Title: WD repeat-containing protein 48 (WDR48), Bos taurus

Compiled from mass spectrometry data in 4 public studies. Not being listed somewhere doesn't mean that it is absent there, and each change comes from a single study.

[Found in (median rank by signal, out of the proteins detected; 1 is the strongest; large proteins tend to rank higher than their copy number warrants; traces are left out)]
• arcuate nucleus [no. 1600 of 4300 (1 study)]
• myoblasts [no. 2100 of 4800 (1 study)]
• kidney [no. 3100 of 5200 (1 study)]

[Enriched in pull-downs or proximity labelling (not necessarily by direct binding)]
• anti-alpha4s pull-down vs OX8 control antibody pull-down — immunoprecipitates from bovine testis — 3.7-fold (n=4)